Creb1 Cyclic AMP-responsive element-binding protein 1, Mus musculus [Q01147]

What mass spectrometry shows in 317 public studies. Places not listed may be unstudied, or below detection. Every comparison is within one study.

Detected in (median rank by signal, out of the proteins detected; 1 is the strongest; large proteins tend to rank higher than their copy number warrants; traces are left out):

* orthotopic ovarian tumor — rank 210 of 930 (1 study)
* splenic red pulp macrophages — rank 590 of 6400 (1 study)
* hepatoma cells — rank 840 of 8600 (1 study)
* inhibitory forebrain neurons — rank 580 of 3800 (1 study)
* peritoneal macrophages — rank 800 of 6800 (1 study)
* marginal zone B cells — rank 750 of 4900 (1 study)
* splenic marginal zone B cells — rank 750 of 4900 (1 study)
* microglia — rank 880 of 6300 (7 studies, 290 to 3400)
* hematopoietic progenitor cells — rank 930 of 6600 (1 study)
* glomerulus — rank 980 of 6300 (3 studies, 520 to 5600)
* forebrain excitatory neurons — rank 840 of 4700 (1 study)
* CD4+ T cells — rank 1100 of 7100 (7 studies, 520 to 4100)
* spinal cord stem cell cultures — rank 1200 of 7700 (1 study)
* pluripotent stem cells — rank 1300 of 7000 (1 study)
* preMegE bone marrow progenitors — rank 980 of 4200 (1 study)
* cecal submucosal edema — rank 690 of 2100 (1 study)
* natural killer cells — rank 1100 of 4600 (1 study)
* thymus — rank 1400 of 7900 (2 studies, 1100 to 1700)
* cortical cultures — rank 530 of 1100 (1 study)
* cultured microglia — rank 1400 of 7000 (1 study)
* peritoneal exudate cells — rank 1100 of 4700 (1 study)
* naive CD8+ T cells — rank 1200 of 4700 (2 studies, 910 to 1400)
* neural retina — rank 1400 of 6200 (2 studies, 960 to 1900)
* blood myeloid cells — rank 1400 of 6000 (1 study)
* Hoxb8 progenitor cells — rank 1300 of 4800 (1 study)
* intestine — rank 1700 of 7800 (2 studies, 1200 to 2200)
* neuroblastoma tumor — rank 1800 of 8200 (2 studies, 1400 to 2200)
* pancreatic cancer cells — rank 1700 of 7100 (1 study)
* spleen B cells — rank 1500 of 5900 (2 studies, 1100 to 2000)
* neocortex — rank 1500 of 5100 (1 study)
* lung adenocarcinoma cells — rank 1500 of 5500 (1 study)
* preCFU-E bone marrow progenitors — rank 1400 of 4400 (1 study)
* spleen — rank 1800 of 7500 (9 studies, middle half 1700 to 2000)
* cortical neurons — rank 1700 of 6900 (3 studies, 1100 to 4200)
* RAW264.7 cells (Mus musculus with Streptococcus suis) — rank 1100 of 2800 (1 study)
* pre-B cells — rank 1200 of 3000 (2 studies, 550 to 1800)
* BMA3.1A7 cells — rank 1600 of 5500 (1 study)
* cerebellum — rank 1700 of 6000 (7 studies, 770 to 3100)
* small cell lung cancer cells — rank 1700 of 5700 (1 study)
* bone marrow pro/pre-B cells — rank 1400 of 4200 (1 study)
* rod photoreceptors — rank 740 of 1100 (1 study)
* bone marrow monocytes — rank 1500 of 4100 (1 study)
* CD8+ T cells — rank 1900 of 6600 (13 studies, middle half 960 to 2500)
* B cells — rank 1800 of 6000 (3 studies, 990 to 4800)
* mast cells — rank 1900 of 6600 (1 study)
* cardiac outflow tract — rank 1900 of 6200 (1 study)
* mIMCD3 cells — rank 1700 of 5400 (1 study)
* kidney glomerulus — rank 2200 of 8800 (1 study)
* ovary — rank 2000 of 6900 (2 studies, 1400 to 2600)
* naive CD4+ T cells — rank 1300 of 3100 (1 study)
* Hepa 1-6 cells — rank 1900 of 6100 (2 studies, 800 to 3000)
* retina — rank 1600 of 4500 (9 studies, middle half 1200 to 1900)
* cardiomyocytes — rank 1900 of 5500 (1 study)
* pancreatic epithelial cells — rank 1900 of 5400 (1 study)
* spleen T cells — rank 1500 of 3300 (1 study)
* cortex — rank 2100 of 6700 (1 study)
* MutuDC cells — rank 2100 of 6400 (1 study)
* leukemia stem cells — rank 2000 of 6100 (2 studies, 1700 to 2300)
* posterior presomitic mesoderm — rank 2300 of 7400 (1 study)
* somites — rank 2300 of 7500 (1 study)
* glomerular endothelial cells — rank 1700 of 4000 (1 study)
* brain endothelial cells — rank 2000 of 5800 (2 studies, 1600 to 2500)
* blood progenitor cells — rank 2400 of 8300 (1 study)
* peritoneal mast cells — rank 1800 of 4700 (1 study)
* activated B cells — rank 2500 of 7800 (2 studies, 1800 to 3100)
* Hoxb8-derived neutrophils — rank 1800 of 3900 (1 study)
* anterior presomitic mesoderm — rank 2400 of 7500 (1 study)
* soleus muscle — rank 1700 of 3700 (2 studies, 1500 to 1900)
* pancreatic cancer organoids — rank 2000 of 5100 (1 study)
* colon — rank 2700 of 8800 (3 studies, 2500 to 5800)
* glomeruli — rank 2900 of 9700 (1 study)
* skeletal muscle — rank 2400 of 6500 (3 studies, 1900 to 3300)
* Neuro-2a cells — rank 1800 of 3500 (1 study)
* neural stem cells — rank 2400 of 6500 (2 studies, 2400 to 2500)
* astrocytes — rank 2500 of 6800 (2 studies, 1300 to 3600)
* AML cells — rank 2300 of 5600 (1 study)
* BV-2 cells — rank 2500 of 7100 (2 studies, 2400 to 2700)
* C2C12 cells — rank 2600 of 7200 (1 study)
* cortical thymic epithelial cells — rank 1700 of 2900 (1 study)
* IMG microglial cells — rank 2700 of 7700 (2 studies, 2500 to 2900)
* γδT17 cells — rank 2400 of 6100 (1 study)
* pancreatic islets — rank 2600 of 7200 (4 studies, 1900 to 4700)
* mesangial cells — rank 1900 of 3500 (1 study)
* gonadal white adipocytes — rank 2800 of 7600 (1 study)
* aorta — rank 2200 of 4800 (1 study)
* intestinal organoids — rank 2300 of 5300 (2 studies, 2100 to 2600)
* N9 microglia — rank 2500 of 6300 (1 study)
* spermatogonia — rank 2700 of 7300 (1 study)
* stomach — rank 2900 of 8000 (2 studies, 2400 to 3300)
* RAW264.7 cells — rank 2400 of 5700 (2 studies, 1800 to 3000)
* tenocytes — rank 2600 of 6200 (1 study)
* morula — rank 1900 of 3300 (1 study)
* NIH-3T3 cells — rank 2600 of 6200 (4 studies, 1800 to 3400)
* peripheral nerve — rank 1800 of 2900 (1 study)
* synovial fluid cells — rank 1800 of 3100 (1 study)
* bone marrow — rank 2900 of 7600 (2 studies, 2800 to 2900)
* embryonic stem cells — rank 2300 of 4900 (15 studies, middle half 1500 to 2900)
* J774A.1 cells — rank 2600 of 5900 (1 study)
* embryonic cerebral cortex — rank 2600 of 6200 (2 studies, 2400 to 2900)
* lung — rank 2700 of 6600 (11 studies, middle half 1900 to 3300)
* bone marrow-derived macrophages — rank 2700 of 6200 (8 studies, middle half 2400 to 3400)
* Pfa1 embryonic fibroblasts — rank 1800 of 2800 (1 study)
* intestinal epithelial cells — rank 2900 of 7300 (1 study)
* osteoclasts — rank 2000 of 3500 (1 study)
* liver-recruited macrophages — rank 2300 of 4600 (1 study)
* lymph node T cells — rank 2900 of 7000 (1 study)
* T cells — rank 2500 of 5100 (4 studies, 960 to 2600)
* LM3 cells — rank 2600 of 5800 (1 study)
* alveolar type 2 cells — rank 2100 of 3700 (1 study)
* AML12 cells — rank 2600 of 5800 (2 studies, 1700 to 3600)
* spermatocytes — rank 2900 of 7000 (1 study)
* cytotoxic T cells — rank 2900 of 6600 (5 studies, 1900 to 4000)
* liver sinusoidal endothelial cells — rank 2900 of 6500 (1 study)
* submandibular gland — rank 2200 of 3600 (1 study)
* Ba/F3 cells — rank 2700 of 5700 (1 study)
* immortalized macrophages — rank 2600 of 4900 (1 study)
* sciatic nerve — rank 2700 of 5500 (4 studies, 460 to 4500)
* lineage-negative bone marrow cells — rank 2300 of 4000 (1 study)
* primary myoblasts — rank 2700 of 5000 (2 studies, 2300 to 3100)
* lung fibroblasts — rank 3200 of 7100 (1 study)
* Th17 cells — rank 2100 of 3100 (1 study)
* small intestine epithelium — rank 2600 of 4900 (1 study)
* induced regulatory T cells — rank 2300 of 3800 (1 study)
* Y1 cells — rank 2200 of 3400 (1 study)
* circle of Willis — rank 2400 of 4000 (1 study)
* fibroblasts — rank 2700 of 4800 (1 study)
* embryo — rank 2900 of 5700 (1 study)
* intestinal crypts — rank 2500 of 4100 (1 study)
* head — rank 3000 of 5800 (1 study)
* NSC-34 cells — rank 3100 of 6300 (1 study)
* spinal cord macrophages — rank 3600 of 8400 (1 study)
* ML-1 cells — rank 3300 of 7100 (1 study)
* activated CD4+ T cells — rank 2800 of 4800 (1 study)
* gastruloids — rank 3000 of 5500 (1 study)
* GT1-7 cells — rank 2500 of 3700 (1 study)
* paw skin — rank 3400 of 6900 (2 studies, 3300 to 3500)
* heart — rank 2900 of 4800 (4 studies, 2100 to 3200)
* immortalized bone marrow-derived macrophages — rank 2900 of 4900 (2 studies, 2300 to 3400)
* testis — rank 3800 of 8600 (3 studies, 2500 to 4900)
* mini-oocytes — rank 3200 of 6000 (1 study)
* embryonic fibroblasts — rank 3300 of 6400 (15 studies, middle half 2400 to 3800)
* sublingual gland — rank 2600 of 3900 (1 study)
* kidney — rank 3400 of 6600 (6 studies, 2000 to 5000)
* cerebral cortex — rank 3600 of 7000 (3 studies, 2500 to 3800)
* liver — rank 3500 of 6300 (26 studies, middle half 2900 to 4000)
* colon epithelial cells — rank 3700 of 7300 (2 studies, 3300 to 4200)
* Pfa1 cells — rank 2800 of 4100 (1 study)
* left ventricle — rank 3100 of 4800 (1 study)
* visceral adipose tissue — rank 3500 of 6300 (2 studies, 1400 to 5600)
* brown adipose tissue — rank 3400 of 6000 (4 studies, 2600 to 5500)
* retinal progenitor cells — rank 3100 of 4700 (1 study)
* right ventricle — rank 3200 of 4900 (1 study)
* Th2 cells — rank 3800 of 7100 (1 study)
* MEF cells — rank 3200 of 5100 (1 study)
* iKras PDAC cells — rank 3200 of 5100 (1 study)
* small intestine — rank 3800 of 6900 (1 study)
* dorsal root ganglion — rank 4300 of 8800 (2 studies, 3600 to 5000)
* large intestine — rank 4000 of 7300 (1 study)
* brain — rank 4100 of 7600 (6 studies, 3000 to 5000)
* distal colon — rank 3700 of 6000 (1 study)
* blastocyst — rank 3400 of 5200 (2 studies, 2800 to 4100)
* preosteoclasts — rank 3600 of 5600 (1 study)
* ileum — rank 3800 of 6100 (1 study)
* hippocampus — rank 4100 of 6800 (8 studies, middle half 3500 to 4600)
* thoracic aorta — rank 4400 of 7900 (1 study)
* thalamus — rank 4700 of 8800 (1 study)
* subcutaneous adipose tissue — rank 3900 of 6200 (2 studies, 2300 to 5600)
* forebrain — rank 4400 of 7600 (1 study)
* B16-F10 cells — rank 4400 of 7400 (1 study)
* lung tumor — rank 3800 of 5500 (1 study)
* LLC cells — rank 3800 of 5500 (1 study)
* podocytes — rank 4500 of 7400 (1 study)
* hepatocytes — rank 4600 of 7600 (3 studies, 2700 to 4700)
* adipose tissue — rank 4300 of 6500 (1 study)
* hypothalamus — rank 4300 of 6700 (2 studies, 3900 to 4700)
* proximal colon — rank 4100 of 5900 (1 study)
* cortical astrocytes — rank 4300 of 6500 (1 study)
* bone marrow inflammatory monocytes — rank 4400 of 6700 (1 study)
* gonadal adipose tissue — rank 4300 of 6400 (1 study)
* kidney tubules — rank 4400 of 6600 (1 study)
* colon epithelium (Mus musculus with Citrobacter rodentium) — rank 4300 of 6300 (1 study)
* round spermatids — rank 4700 of 7000 (1 study)
* hippocampal neurons — rank 5000 of 7300 (2 studies, 4500 to 5600)
* striatum — rank 5300 of 7800 (3 studies, 3900 to 6000)

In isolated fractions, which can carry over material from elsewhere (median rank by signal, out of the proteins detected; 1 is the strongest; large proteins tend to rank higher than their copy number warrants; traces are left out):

* stem cells, chromatin — rank 330 of 4300 (1 study)
* embryonic stem cells, mitotic chromosomes — rank 320 of 3100 (1 study)
* C2C12 cells, nucleus — rank 640 of 5800 (1 study)
* brain, pericentric heterochromatin — rank 480 of 2800 (1 study)
* liver, pericentric heterochromatin — rank 440 of 2100 (1 study)
* embryonic stem cells, chromatin — rank 580 of 3200 (2 studies, 530 to 630)
* dental epithelium, nucleus — rank 560 of 2000 (1 study)
* pluripotent stem cells, chromatin — rank 960 of 5600 (1 study)
* embryonic stem cells, nucleus — rank 1100 of 6700 (1 study)
* brain, nucleus — rank 790 of 3100 (1 study)
* bone marrow, membranes — rank 1400 of 8500 (1 study)
* bone marrow, cytoplasm — rank 1400 of 7300 (1 study)
* brain microvessels, microvascular fragments — rank 2500 of 9100 (1 study)

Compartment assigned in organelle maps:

* nucleus, including nuclear pore complex — cortical neurons
* nucleus — liver

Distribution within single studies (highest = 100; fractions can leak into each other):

* microglia 100, cultured microglia 14, BV-2 cells 4
* cerebellum 100, cerebral cortex 38, hippocampus 36
* liver 100, bone marrow 82, spleen 70, lung 64, down to brain 31
* sciatic nerve 100, paw skin 89, dorsal root ganglion 82, dorsal spinal cord 37
* fractions of neural stem cells: nucleus 100, whole 23, cytosol 12
* cerebellum 100, olfactory bulb 46, hippocampus 37, frontal cortex 37, down to striatum 36

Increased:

* midostaurin (100 nM, 24 h) vs untreated, in subcellular fractions of mouse Ba/F3 cells expressing FLT3-ITD in the juxtamembrane domain: 1.8× (n=3)
* DSS colitis day 10 vs healthy, in decellularized extracellular matrix of colon from mice: 2.2× (n=5)
* CYLD-deficient vs wild-type, day 4 of reprogramming, in mouse embryonic fibroblasts and early iPSC colonies during reprogramming with Yamanaka factors: 3.8× (n=3)
* 72 h of epiblast-like cell induction vs untreated, in mouse embryonic stem cells (E14TG2a) differentiated towards epiblast-like cells: 1.5× (n=4)
* 120 h vs 0 h, in mouse embryonic stem cell-derived gastruloids: 1.8× (n=3)
* LPS (6 h) vs untreated, in immortalized mouse macrophages (wild type): 1.7× (n=3)
* LPS (24 h) vs untreated, in immortalized mouse macrophages (wild type): 1.7× (n=3)
* LPS (24 h) vs untreated, in MARCKS knockout cells, in immortalized mouse macrophages with CRISPR MARCKS knockout: 1.6× (n=3)
* wild-type Citrobacter rodentium infection vs uninfected, in intestinal epithelial cells isolated from the colon of mice: 1.6× (n=2)
* IgE and IL-33 vs untreated, in cultured primary mouse mast cells: 1.5× (n=4)
* IL-4 and IL-33 vs untreated, in cultured primary mouse mast cells: 1.5× (n=4)
* spared nerve injury vs sham surgery, 14 days after, in sciatic nerve of 4-week-old male mice: 1.5× (n=6)

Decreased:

* LPS + IL-4 stimulation vs naive, in primary B cells from mouse lymph nodes, activated in culture: 1.9× (n=3)
* LPS and IL-4 (24 h) vs naive, in CD19+ B cells sorted from lymph nodes of adult C57BL/6 mice: 2× (n=3)
* anti-CD40 + IL-4 (40 h) vs naive, in B cells purified from lymph nodes of adult C57BL/6 mice: 2.1× (n=3)
* anti-IgM (40 h) vs naive, in B cells purified from lymph nodes of adult C57BL/6 mice: 2.6× (n=3)
* anti-IgM + anti-CD40 (40 h) vs naive, in B cells purified from lymph nodes of adult C57BL/6 mice: 2.1× (n=3)
* anti-IgM + anti-CD40 + IL-4 (40 h) vs naive, in B cells purified from lymph nodes of adult C57BL/6 mice: 2.5× (n=3)
* anti-IgM + IL-4 (40 h) vs naive, in B cells purified from lymph nodes of adult C57BL/6 mice: 2.5× (n=3)
* leukemia with heterozygous mutant IL7R vs control pro/pre-B cells, in sorted CD45-intermediate B220-intermediate IgM-negative pro- and pre-B cell precursors from bone marrow of mice: 1.6× (n=3)
* leukemia with homozygous mutant IL7R vs control pro/pre-B cells, in sorted CD45-intermediate B220-intermediate IgM-negative pro- and pre-B cell precursors from bone marrow of mice: 1.6× (n=3)
* CD3/CD28 activation for 48 h vs non-stimulated, empty vector, in primary CD4+ T cells from mice transduced with an empty vector: 1.8× (n=4)
* CD3/CD28 stimulation for 48 h vs not stimulated, Foxk1 knockout, in CD8+ T cells from wild-type mice: 2.7× (n=4)
* Beng50 vs untreated, wild-type cells, in cultured mouse cells with wild-type ZNG1: quantified only in WT untreated (n=4)
* 4 weeks vs 1 week of age, in kidney of C57BL/6J mice: 1.9× (n=10)
* 24 h 2D culture of primary hepatocytes vs whole liver, in primary hepatocytes isolated from liver of adult male C57BL/6NTac mice and 2D-cultured vs liver of adult male C57BL/6NTac mice: 3.6× (n=8)

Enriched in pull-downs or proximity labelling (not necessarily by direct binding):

* FLAG-C18ORF25 pull-down vs FLAG-GFP alone, basal state, in anti-FLAG pull-downs from mouse C2C12 myotubes expressing FLAG-C18ORF25 vs anti-FLAG pull-downs from mouse C2C12 myotubes expressing FLAG-GFP: quantified only in WT basal (n=4)
* flow-sorted mitotic chromosomes vs mitotic lysate pellet, in mitotic lysate pellet of metaphase-arrested mouse E14Tg2a embryonic stem cells: 6.2× (n=3)
* double-stranded ISD vs single-stranded ISD DNA, in nucleic acid affinity pull-downs from lysates of mouse RAW 264.7 macrophages: 8× (n=4)
* RNA:ISD hybrid vs single-stranded ISD DNA, in nucleic acid affinity pull-downs from lysates of mouse RAW 264.7 macrophages: 2.9× (n=4)

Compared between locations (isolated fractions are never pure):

* cerebellum vs frontal cortex, in Mus musculus: 2.5× higher (n=8)
* GFP-positive interneurons vs GFP-negative cells, both sham, in Mus musculus: quantified only in GFP+ sham (n=6)
* dorsal spinal cord vs dorsal root ganglia, in Mus musculus: 2.2× lower (n=6)
* BFP-positive vs reporter-negative cells, in FACS-sorted cells from mouse embryonic stem cell-derived gastruloids: 1.8× lower (n=3)
* lung vs liver, ZT7, in Mus musculus nuclear extract: 2.4× higher (n=3)
* nucleus vs whole cell input, in mouse neural stem cells: 4.5× higher (n=4)
* nucleus vs cytosol, in mouse neural stem cells: 7.8× higher (n=4)
* preCFU-E vs preMegE, both wild type, in Mus musculus: 1.7× lower (n=3)
* outer nuclear layer vs photoreceptor segments, in control mice, in Mus musculus: 8.7× higher (n=6)

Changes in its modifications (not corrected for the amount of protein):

* S128 phosphorylation (Q01147): high KCl (56 mM, 5 min) vs low KCl (5.6 mM, 5 min), in cultured hippocampal neurons from mouse embryos (DIV21): 1.5× higher (n=4)
* S129 phosphorylation (Q01147): high KCl (56 mM, 5 min) vs low KCl (5.6 mM, 5 min), in cultured hippocampal neurons from mouse embryos (DIV21): 1.8× higher (n=4)